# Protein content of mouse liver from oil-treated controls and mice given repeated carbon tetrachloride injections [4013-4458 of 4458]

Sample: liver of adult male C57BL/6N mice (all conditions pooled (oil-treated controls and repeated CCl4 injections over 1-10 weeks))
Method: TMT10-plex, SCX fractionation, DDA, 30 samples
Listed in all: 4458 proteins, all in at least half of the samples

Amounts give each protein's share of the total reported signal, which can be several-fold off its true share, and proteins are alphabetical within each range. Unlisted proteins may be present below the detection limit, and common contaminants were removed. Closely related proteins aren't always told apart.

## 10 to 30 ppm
Arf-GAP with coiled-coil, ANK repeat and PH domain-containing protein 2 (Acap2); Rho GTPase-activating protein 25 (Arhgap25); Rho GTPase-activating protein 5 (Arhgap5); Rho guanine nucleotide exchange factor 2 (Arhgef2); Rho guanine nucleotide exchange factor 7 (Arhgef7); Ribosome biogenesis protein BOP1 (Bop1); Chromodomain-helicase-DNA-binding protein 2 (Chd2); Coatomer subunit zeta-2 (Copz2).
Dedicator of cytokinesis protein 9 (Dock9); Dual specificity protein phosphatase 23 (Dusp23); Protein ecdysoneless homolog (Ecd); EH domain-binding protein 1-like protein 1 (Ehbp1l1); Golgi membrane protein 1 (Golm1); Polyamine deacetylase HDAC10 (Hdac10); Inositol 1,4,5-trisphosphate-gated calcium channel ITPR1 (Itpr1); La-related protein 7 (Larp7).
Leucine-rich repeat flightless-interacting protein 2 (Lrrfip2); Neudesin (Nenf); Nitric oxide synthase-interacting protein (Nosip); Partitioning defective 3 homolog (Pard3); Probable proline--tRNA ligase, mitochondrial (Pars2); Peroxisomal membrane protein 11A (Pex11a); Peptidyl-prolyl cis-trans isomerase-like 1 (Ppil1); Mitochondrial ribonuclease P catalytic subunit (Prorp).
U4/U6 small nuclear ribonucleoprotein Prp31 (Prpf31); Pyridine nucleotide-disulfide oxidoreductase domain-containing protein 2 (Pyroxd2); Reticulophagy regulator 3 (Retreg3); Chaperone Ric-8A (Ric8a); E3 ubiquitin-protein ligase RNF123 (Rnf123); E3 ubiquitin-protein ligase RNF25 (Rnf25); RUS family member 1 (Rusf1); Glia-derived nexin (Serpine2).
Small nuclear ribonucleoprotein G (Snrpg); Maspardin (Spg21); Seminal vesicle secretory protein 4 (Svs4); Nesprin-1 (Syne1); THO complex subunit 5 homolog (Thoc5); Mitochondrial import inner membrane translocase subunit Tim10 B (Timm10b); Ubiquitin-conjugating enzyme E2 G2 (Ube2g2); Vacuolar protein sorting-associated protein 37C (Vps37c).
WD repeat-containing protein 91 (Wdr91); Z-DNA-binding protein 1 (Zbp1); Cytoplasmic 60S subunit biogenesis factor ZNF622 (Znf622).

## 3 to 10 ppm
Actin-binding LIM protein 3 (Ablim3); Acyl-CoA-binding domain-containing protein 6 (Acbd6); Acyl-coenzyme A thioesterase 11 (Acot11); Lysosomal acid phosphatase (Acp2); Alkylglycerol monooxygenase (Agmo); Protein ELYS (Ahctf1); 5-aminolevulinate synthase, non-specific, mitochondrial (Alas1); Alpha-1,2-mannosyltransferase ALG9 (Alg9); Alkaline phosphatase, tissue-nonspecific isozyme (Alpl); Alpha-amylase 1 (Amy1); tRNA endonuclease ANKZF1 (Ankzf1); AP-4 complex subunit beta-1 (Ap4b1); AP-4 complex subunit epsilon-1 (Ap4e1); Amyloid-beta A4 precursor protein-binding family A member 3 (Apba3); Arf-GAP with Rho-GAP domain, ANK repeat and PH domain-containing protein 1 (Arap1); Rho GTPase-activating protein 45 (Arhgap45); ADP-ribosylation factor-like protein 2 (Arl2); Armadillo repeat-containing protein 8 (Armc8); Aspartoacylase (Aspa); V-type proton ATPase subunit S1 (Atp6ap1); Copper-transporting ATPase 2 (Atp7b); Phospholipid-transporting ATPase IC (Atp8b1); Ataxin-3 (Atxn3); Cell death regulator Aven (Aven); Basal cell adhesion molecule (Bcam); Protein bicaudal D homolog 2 (Bicd2/Bicd1); BH3-interacting domain death agonist (Bid).
BMP-2-inducible protein kinase (Bmp2k); BCL2/adenovirus E1B 19 kDa protein-interacting protein 3 (Bnip3); Integrator complex assembly factor BRAT1 (Brat1); Bromodomain-containing protein 4 (Brd4); Protein BRICK1 (Brk1); Cell adhesion molecule 1 (Cadm1); Caspase recruitment domain-containing protein 19 (Card19); Coiled-coil and C2 domain-containing protein 1A (Cc2d1a); Coiled-coil and C2 domain-containing protein 1B (Cc2d1b); CD177 antigen (Cd177); Translation initiation factor eIF2 assembly protein (Cdc123); Cadherin-5 (Cdh5); Cyclin-dependent kinase 4 (Cdk4); Threonylcarbamoyladenosine tRNA methylthiotransferase (Cdkal1); CCAAT/enhancer-binding protein alpha (Cebpa); Choline/ethanolaminephosphotransferase 1 (Cept1); Cilia- and flagella-associated protein 36 (Cfap36); MICOS complex subunit Mic25 (Chchd6); Charged multivesicular body protein 2b (Chmp2b); Charged multivesicular body protein 3 (Chmp3); Charged multivesicular body protein 6 (Chmp6); Calcium-activated chloride channel regulator 3A-1 (Clca3a1); CCR4-NOT transcription complex subunit 10 (Cnot10); CB1 cannabinoid receptor-interacting protein 1 (Cnrip1); Cochlin (Coch); Conserved oligomeric Golgi complex subunit 1 (Cog1); Conserved oligomeric Golgi complex subunit 3 (Cog3).
Conserved oligomeric Golgi complex subunit 8 (Cog8); Collectin-12 (Colec12); COMM domain-containing protein 4 (Commd4); Cytochrome c oxidase assembly protein COX11, mitochondrial (Cox11); Carboxypeptidase D (Cpd); Crooked neck-like protein 1 (Crnkl1); Casein kinase I isoform delta (Csnk1d); Di-N-acetylchitobiase (Ctbs); Beta-catenin-like protein 1 (Ctnnbl1); CWF19-like protein 1 (Cwf19l1); Cytoglobin (Cygb); Drebrin (Dbn1); ATP-dependent RNA helicase DDX18 (Ddx18); ATP-dependent RNA helicase DDX54 (Ddx54); DENN domain-containing protein 1A (Dennd1a); Polyprenol dehydrogenase (Dhrsx); Putative ATP-dependent RNA helicase DHX57 (Dhx57); ATP-dependent RNA helicase DHX58 (Dhx58); ATP-dependent RNA helicase DHX8 (Dhx8); DIS3-like exonuclease 2 (Dis3l2); DnaJ homolog subfamily C member 16 (Dnajc16); DnaJ homolog subfamily C member 21 (Dnajc21); 5-hydroxymethyl-dUMP N-hydrolase (Dnph1); Dedicator of cytokinesis protein 1 (Dock1); Zinc finger protein ubi-d4 (Dpf2); 2-(3-amino-3-carboxypropyl)histidine synthase subunit 1 (Dph1); Dihydropyrimidinase-related protein 3 (Dpysl3).
Segment polarity protein dishevelled homolog DVL-3 (Dvl3/Dvl2); Enhancer of mRNA-decapping protein 3 (Edc3); EGF-containing fibulin-like extracellular matrix protein 1 (Efemp1); Etoposide-induced protein 2.4 (Ei24); Elongator complex protein 4 (Elp4); Ribosomal RNA small subunit methyltransferase NEP1 (Emg1); Exocyst complex component 1 (Exoc1); Exocyst complex component 2 (Exoc2); Exocyst complex component 6 (Exoc6); Exocyst complex component 7 (Exoc7); Exosome complex component RRP41 (Exosc4); Coagulation factor VII (F7); Protein FAM210A (Fam210a); Protein FAM76A (Fam76a); Fibulin-2 (Fbln2); F-box only protein 21 (Fbxo21); F-BAR and double SH3 domains protein 2 (Fchsd2); Tyrosine-protein kinase Fgr (Fgr); FH1/FH2 domain-containing protein 1 (Fhod1); Pre-mRNA 3'-end-processing factor FIP1 (Fip1l1); Formin-like protein 1 (Fmnl1); FERM domain-containing protein 8 (Frmd8); FYN-binding protein 1 (Fyb1); Tyrosine-protein kinase Fyn (Fyn); Neutral alpha-glucosidase C (Ganc); GRIP and coiled-coil domain-containing protein 1 (Gcc1); Ganglioside-induced differentiation-associated protein 2 (Gdap2).
Gem-associated protein 5 (Gemin5); ADP-ribosylation factor-binding protein GGA2 (Gga2); Gamma-glutamyl hydrolase (Ggh); GTPase IMAP family member GIMD1 (Gimd1); Glycolipid transfer protein (Gltp); Glycolipid transfer protein domain-containing protein 2 (Gltpd2); Golgi reassembly-stacking protein 1 (Gorasp1); G-patch domain and KOW motifs-containing protein (Gpkow); General transcription factor IIE subunit 2 (Gtf2e2); GTP-binding protein 8 (Gtpbp8); HCLS1-associated protein X-1 (Hax1); HEAT repeat-containing protein 5A (Heatr5a); HEAT repeat-containing protein 5B (Heatr5b); E3 ubiquitin-protein ligase HECTD3 (Hectd3); Protein HEXIM1 (Hexim1); Interleukin-6 receptor subunit beta (Il6st); Phosphatidylinositol 3,4,5-trisphosphate 5-phosphatase 2 (Inppl1); Integrator complex subunit 4 (Ints4); Interferon-stimulated 20 kDa exonuclease-like 2 (Isg20l2); Pre-mRNA-splicing factor ISY1 homolog (Isy1); Intersectin-2 (Itsn2); Bifunctional arginine demethylase and lysyl-hydroxylase JMJD6 (Jmjd6); Kinesin-like protein KIF16B (Kif16b); Kinesin-like protein KIF1C (Kif1c); KIF-binding protein (Kifbp); Kelch domain-containing protein 4 (Klhdc4); Kelch domain-containing protein 7A (Klhdc7a).
EKC/KEOPS complex subunit Lage3 (Lage3); Laminin subunit alpha-4 (Lama4); Ribosomal biogenesis protein LAS1L (Las1l); LEM domain-containing protein 2 (Lemd2); LETM1 domain-containing protein 1 (Letmd1); Leukemia inhibitory factor receptor (Lifr); Lipase maturation factor 2 (Lmf2); Volume-regulated anion channel subunit LRRC8C (Lrrc8c); U6 snRNA-associated Sm-like protein LSm4 (Lsm4); Putative RNA-binding protein Luc7-like 1 (Luc7l); Leucine zipper protein 1 (Luzp1); Melanoma-associated antigen D1 (Maged1); Membrane-associated guanylate kinase, WW and PDZ domain-containing protein 3 (Magi3); PDZ domain-containing protein MAGIX (Magix); Protein MAL2 (Mal2); Microtubule-associated protein 1S (Map1s); Dual specificity mitogen-activated protein kinase kinase 6 (Map2k6); Methionine--tRNA ligase, mitochondrial (Mars2); Induced myeloid leukemia cell differentiation protein Mcl-1 homolog (Mcl1); MAPK regulated corepressor interacting protein 2 (Mcrip2); Mitoguardin 2 (Miga2); Ubiquitin carboxyl-terminal hydrolase MINDY-2 (Mindy2); Matrix metalloproteinase-9 (Mmp9); MOB kinase activator 2 (Mob2); Myelin protein P0 (Mpz); Large ribosomal subunit protein uL23m (Mrpl23); Large ribosomal subunit protein uL3m (Mrpl3).
Large ribosomal subunit protein mL38 (Mrpl38); Large ribosomal subunit protein mL48 (Mrpl48); DNA mismatch repair protein Msh6 (Msh6); RNA-binding protein Musashi homolog 2 (Msi2); Methionine-R-sulfoxide reductase B1 (Msrb1); Mitochondrial carrier homolog 1 (Mtch1); Myotubularin-related protein 12 (Mtmr12); Myotubularin-related protein 9 (Mtmr9); Mitochondrial transcription rescue factor 1 (Mtres1); Mitochondrial ubiquitin ligase activator of NFKB 1 (Mul1); Unconventional myosin-If (Myo1f); Myozenin-2 (Myoz2); N-alpha-acetyltransferase 35, NatC auxiliary subunit (Naa35); N-alpha-acetyltransferase 40 (Naa40); Neutrophil cytosol factor 4 (Ncf4); Nck-associated protein 1-like (Nckap1l); Nuclear receptor coactivator 5 (Ncoa5); Negative elongation factor E (Nelfe); Nestin (Nes); Sialidase-1 (Neu1); Nucleoside diphosphate kinase 6 (Nme6); Nostrin (Nostrin); Nuclear exosome regulator NRDE2 (Nrde2); Nucleoporin Nup37 (Nup37); Nucleoporin p58/p45 (Nup58); Occludin (Ocln); Metalloendopeptidase OMA1, mitochondrial (Oma1).
OTU domain-containing protein 4 (Otud4); Platelet-activating factor acetylhydrolase IB subunit alpha2 (Pafah1b2); Serine/threonine-protein kinase PAK 4 (Pak4); Paladin (Pald1); mRNA (2'-O-methyladenosine-N(6)-)-methyltransferase (Pcif1); Programmed cell death protein 2 (Pdcd2); Phosducin-like protein (Pdcl); High affinity cAMP-specific and IBMX-insensitive 3',5'-cyclic phosphodiesterase 8A (Pde8a); Pyruvate dehydrogenase phosphatase regulatory subunit, mitochondrial (Pdpr); PDZ domain-containing protein 11 (Pdzd11); Platelet endothelial cell adhesion molecule (Pecam1); Proline-, glutamic acid- and leucine-rich protein 1 (Pelp1); Phosphatase and actin regulator 4 (Phactr4); Phagosome assembly factor 1 (Phaf1); Pleckstrin homology-like domain family B member 1 (Phldb1); 5-phosphohydroxy-L-lysine phospho-lyase (Phykpl); GPI ethanolamine phosphate transferase 3, catalytic subunit (Pigo); Phosphatidylserine decarboxylase proenzyme, mitochondrial (Pisd); Pleckstrin homology domain-containing family A member 7 (Plekha7); Phospholipid transfer protein (Pltp); Plexin-B1 (Plxnb1); Patatin-like phospholipase domain-containing protein 5 (Pnpla5); DNA polymerase delta catalytic subunit (Pold1); DNA-directed RNA polymerase II subunit RPB9 (Polr2i); DNA-directed RNA polymerase, mitochondrial (Polrmt); Suppressor of SWI4 1 homolog (Ppan); E3 ubiquitin-protein ligase PPP1R11 (Ppp1r11).
Protein phosphatase 1 regulatory subunit 12C (Ppp1r12c); Protein phosphatase 1 regulatory subunit 3B (Ppp1r3b); Serine/threonine-protein phosphatase 2A 56 kDa regulatory subunit gamma isoform (Ppp2r5c); Proteoglycan 4 (Prg4); 5'-AMP-activated protein kinase catalytic subunit alpha-1 (Prkaa1); Pre-mRNA-splicing factor 38B (Prpf38b); Presenilin-1 (Psen1); 26S proteasome non-ATPase regulatory subunit 10 (Psmd10); Pumilio homolog 3 (Pum3); Periodic tryptophan protein 1 homolog (Pwp1); Peroxidasin homolog (Pxdn); Pyrin and HIN domain-containing protein 1 (Pyhin1/Ifi214); UPF0415 protein C7orf25 homolog (Q91WD4); Mitochondrial protein C2orf69 homolog (Q9D9H8); Guanine nucleotide exchange factor for Rab-3A (Rab3il1); Rab GTPase-binding effector protein 2 (Rabep2); Rab GTPase-activating protein 1-like (Rabgap1l); RAS guanyl-releasing protein 2 (Rasgrp2); RB1-inducible coiled-coil protein 1 (Rb1cc1); E3 ubiquitin-protein ligase RBBP6 (Rbbp6); Probable RNA-binding protein 19 (Rbm19); RNA-binding protein 27 (Rbm27); RNA-binding protein 33 (Rbm33); CapZ-interacting protein (Rcsd1); Receptor expression-enhancing protein 3 (Reep3); Replication factor C subunit 4 (Rfc4); Replication factor C subunit 5 (Rfc5).
Ral guanine nucleotide dissociation stimulator-like 3 (Rgl3); Rapamycin-insensitive companion of mTOR (Rictor); RAD50-interacting protein 1 (Rint1); Ribonuclease H2 subunit A (Rnaseh2a); E3 ubiquitin-protein ligase RNF149 (Rnf149); E3 ubiquitin-protein ligase RNF181 (Rnf181); E3 ubiquitin-protein ligase BRE1A (Rnf20); Roundabout homolog 1 (Robo1); Protein XRP2 (Rp2); RNA polymerase II-associated protein 1 (Rpap1); Repetin (Rptn); Ribosomal RNA processing protein 1 homolog A (Rrp1); RING finger and SPRY domain-containing protein 1 (Rspry1); Reticulon-2 (Rtn2); Selenocysteine insertion sequence-binding protein 2-like (Secisbp2l); Sphingosine-1-phosphate phosphatase 1 (Sgpp1); SH2 domain-containing protein 4A (Sh2d4a); SH3 domain-containing protein 19 (Sh3d19); SH3 and multiple ankyrin repeat domains protein 3 (Shank3); SID1 transmembrane family member 2 (Sidt2); Paired amphipathic helix protein Sin3a (Sin3a/Sin3b); Solute carrier family 25 member 16 (Slc25a16); Mitochondrial nicotinamide adenine dinucleotide transporter SLC25A51 (Slc25a51); Calcium/manganese antiporter SLC30A10 (Slc30a10); Proton-coupled zinc antiporter SLC30A9, mitochondrial (Slc30a9); Solute carrier family 38 member 10 (Slc38a10); Zinc transporter ZIP4 (Slc39a4).
Equilibrative nucleobase transporter 1 (Slc43a3); Antileukoproteinase (Slpi); SPARC-related modular calcium-binding protein 1 (Smoc1); Sphingomyelin phosphodiesterase 3 (Smpd3); Sterol O-acyltransferase 1 (Soat1); Sperm-associated antigen 7 (Spag7); Spastin (Spast); Cytospin-B (Specc1); Sphingosine kinase 2 (Sphk2); SLIT-ROBO Rho GTPase-activating protein 2 (Srgap2/Srgap1); CMP-N-acetylneuraminate-beta-galactosamide-alpha-2,3-sialyltransferase 1 (St3gal1); STING ER exit protein (Steep1); Stromal interaction molecule 2 (Stim2); Serine/threonine-protein kinase 10 (Stk10); Serine/threonine-protein kinase 16 (Stk16); Stonin-1 (Ston1); Striatin-4 (Strn4); Syntaxin-16 (Stx16); Syntaxin-2 (Stx2); Syntaxin-binding protein 1 (Stxbp1); Sulfotransferase 1C2 (Sult1c2); Sushi domain-containing protein 2 (Susd2); Synergin gamma (Synrg); Antigen peptide transporter 2 (Tap2); Tax1-binding protein 1 homolog (Tax1bp1); TBC1 domain family member 22A (Tbc1d22a); Telomerase protein component 1 (Tep1).
Dimethyladenosine transferase 1, mitochondrial (Tfb1m); Thrombospondin-4 (Thbs4); TLC domain-containing protein 4 (Tlcd4); Complex I assembly factor TMEM126B, mitochondrial (Tmem126b); Transmembrane protein 135 (Tmem135); Transmembrane protein 176B (Tmem176b); Transmembrane protein 201 (Tmem201); TATA element modulatory factor (Tmf1); Tropomodulin-4 (Tmod4); Transmembrane protease serine 6 (Tmprss6); Trinucleotide repeat-containing gene 18 protein (Tnrc18); Trinucleotide repeat-containing gene 6B protein (Tnrc6b); Mitochondrial import receptor subunit TOM5 homolog (Tomm5); Tubulin polymerization-promoting protein (Tppp); Trafficking protein particle complex subunit 10 (Trappc10); Trafficking protein particle complex subunit 12 (Trappc12); Tripartite motif-containing protein 2 (Trim2); E3 ubiquitin-protein ligase TRIM47 (Trim47); E3 ubiquitin-protein ligase TRIM56 (Trim56); Cdc42-interacting protein 4 (Trip10); Mitochondrial tRNA-specific 2-thiouridylase 1 (Trmu); Short transient receptor potential channel 5 (Trpc5/Trpc4); Tuberin (Tsc2); Tetratricopeptide repeat protein 39A (Ttc39a); Tubulin beta-1 chain (Tubb1); Thioredoxin domain-containing protein 15 (Txndc15); S-adenosyl-L-methionine-dependent tRNA 4-demethylwyosine synthase TYW1 (Tyw1).
Ubiquitin-conjugating enzyme E2 E2 (Ube2e2); Ubiquitin-like protein 7 (Ubl7); Uridine-cytidine kinase 1 (Uck1); Uridine phosphorylase 1 (Upp1); Ubiquitin carboxyl-terminal hydrolase 30 (Usp30); Ubiquitin carboxyl-terminal hydrolase 33 (Usp33); UV radiation resistance-associated protein (Uvrag); Proto-oncogene vav (Vav1); Protein virilizer homolog (Virma); Intermembrane lipid transfer protein VPS13A (Vps13a); Vacuolar protein sorting-associated protein 16 homolog (Vps16); Vacuolar protein sorting-associated protein 41 homolog (Vps41); Serine/threonine-protein kinase VRK3 (Vrk3); Vesicle transport through interaction with t-SNAREs homolog 1A (Vti1a); WD repeat and FYVE domain-containing protein 2 (Wdfy2); WD repeat-containing protein 18 (Wdr18); WD repeat-containing protein 41 (Wdr41); WD repeat-containing protein 46 (Wdr46); WD repeat-containing protein 48 (Wdr48); WD repeat-containing protein 5 (Wdr5); ATPase WRNIP1 (Wrnip1); Pre-mRNA-splicing regulator WTAP (Wtap); Exportin-4 (Xpo4); Transcriptional coactivator YAP1 (Yap1); Y-box-binding protein 3 (Ybx3); Protein YIF1A (Yif1a); Protein YIPF6 (Yipf6).
Zinc finger CCCH domain-containing protein 4 (Zc3h4); Zinc finger C3HC-type protein 1 (Zc3hc1); AN1-type zinc finger protein 1 (Zfand1); mRNA decay activator protein ZFP36L1 (Zfp36l1); Zinc finger FYVE domain-containing protein 26 (Zfyve26); Zinc fingers and homeoboxes protein 3 (Zhx3); BUB3-interacting and GLEBS motif-containing protein ZNF207 (Znf207); Protein zyg-11 homolog B (Zyg11b).

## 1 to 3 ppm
A-kinase anchor protein 10, mitochondrial (Akap10); AP-5 complex subunit zeta-1 (Ap5z1); AT-rich interactive domain-containing protein 1B (Arid1b); Arginine vasopressin-induced protein 1 (Avpi1); Complement C1q subcomponent subunit A (C1qa); DALR anticodon-binding domain-containing protein 3 (Dalrd3); ATP-dependent RNA helicase DDX51 (Ddx51); Protein FAM25A (Fam25a); GTPase IMAP family member 8 (Gimap8).
Histone PARylation factor 1 (Hpf1); Phosphatidylinositide phosphatase SAC2 (Inpp5f); KH homology domain-containing protein 4 (Khdc4); Protein KHNYN (Khnyn); Kinesin-like protein KIF2A (Kif2a); Serine/threonine-protein kinase MARK2 (Mark2); Mediator of DNA damage checkpoint protein 1 (Mdc1); Baculoviral IAP repeat-containing protein 1b (Naip2/Naip7/Naip5/…); Nuclear receptor corepressor 2 (Ncor2).
Transcriptional repressor NF-X1 (Nfx1); Ephexin-1 (Ngef); 4'-phosphopantetheine phosphatase (Pank4); Phosphatidylinositol 4-phosphate 5-kinase type-1 alpha (Pip5k1a); 85/88 kDa calcium-independent phospholipase A2 (Pla2g6); Protein phosphatase 1 regulatory subunit 12B (Ppp1r12b); PX domain-containing protein kinase-like protein (Pxk); Uncharacterized protein C1orf198 homolog (Q8C3W1); Protein Njmu-R1 (Q9CYI0).
Transcriptional regulator QRICH1 (Qrich1); Ral GTPase-activating protein subunit beta (Ralgapb); Succinate dehydrogenase assembly factor 1, mitochondrial (Sdhaf1); Sentrin-specific protease 8 (Senp8); Serine incorporator 3 (Serinc3); Shiftless antiviral inhibitor of ribosomal frameshifting protein homolog (Shfl); Probable RNA polymerase II nuclear localization protein SLC7A6OS (Slc7a6os); Telethonin (Tcap); Transforming growth factor beta-1-induced transcript 1 protein (Tgfb1i1).
TP53-binding protein 1 (Tp53bp1); NEDD4-like E3 ubiquitin-protein ligase WWP2 (Wwp2); 5'-3' exoribonuclease 1 (Xrn1); Zinc finger SWIM domain-containing protein 8 (Zswim8).

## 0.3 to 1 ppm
Myomegalin (Pde4dip); E3 ubiquitin-protein ligase RING1 (Ring1).

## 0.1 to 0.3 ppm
InaD-like protein (Patj); RING1 and YY1-binding protein (Rybp).